== Ras-related protein RABC2a (RABC2A), Arabidopsis thaliana ==

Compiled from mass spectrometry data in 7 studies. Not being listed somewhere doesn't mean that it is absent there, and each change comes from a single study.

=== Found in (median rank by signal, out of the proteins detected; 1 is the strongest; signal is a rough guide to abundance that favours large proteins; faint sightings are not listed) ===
root: #1100 of 6600 (3 studies, 160 to 3500)
seed: #2400 of 7800 (1 study)
shoot: #2700 of 5300 (2 studies, 2400 to 2900)

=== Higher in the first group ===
nitrogen starvation vs control with nitrogen — Arabidopsis thaliana Col-0 plants — 3.9x (n=4)
nitrogen starvation vs control with nitrogen, in atg7 knockout — Arabidopsis thaliana plants — quantified only in atg7 N starvation (n=4)
nitrogen starvation vs control with nitrogen, in atg8 nine-gene mutant — Arabidopsis thaliana plants — 2.5x (n=4)

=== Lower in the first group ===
imbibed (48 h) vs after-ripened seeds, monosomal fraction — seeds of Arabidopsis thaliana accession Cvi-0 — 1.8x (n=3)
72 h white light vs 0 h (etiolated) — whole seedlings of Arabidopsis thaliana Col-0 grown 3 days in the dark — 1.8x (n=3)
96 h white light vs 0 h (etiolated) — whole seedlings of Arabidopsis thaliana Col-0 grown 3 days in the dark — 2x (n=3)